## TMA7B – Translation machinery-associated protein 7B in Homo sapiens

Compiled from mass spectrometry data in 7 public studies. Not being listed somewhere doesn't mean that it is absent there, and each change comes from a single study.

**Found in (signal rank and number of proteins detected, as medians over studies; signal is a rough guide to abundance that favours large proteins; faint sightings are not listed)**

• EBC-1 cells	no. 380 of 7100 (1 study)
• melanoma	no. 640 of 4800 (1 study)
• OVCAR-8 cells	no. 800 of 6000 (1 study)
• head and neck squamous cell carcinoma tumor	no. 2100 of 9200 (1 study)

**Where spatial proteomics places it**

• cytosol	SGBS preadipocytes

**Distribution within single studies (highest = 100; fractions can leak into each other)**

• fractions of MDA-MB-231 cells: motile vesicles 100, small extracellular vesicles 94, blebbisomes 81

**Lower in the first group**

• ancestral SARS-CoV-2 (7 days) vs not infected — human Calu-3 lung adenocarcinoma cells — 2.1× (n=3)
• alpha variant SARS-CoV-2 (7 days) vs not infected — human Calu-3 lung adenocarcinoma cells — 2.1× (n=3)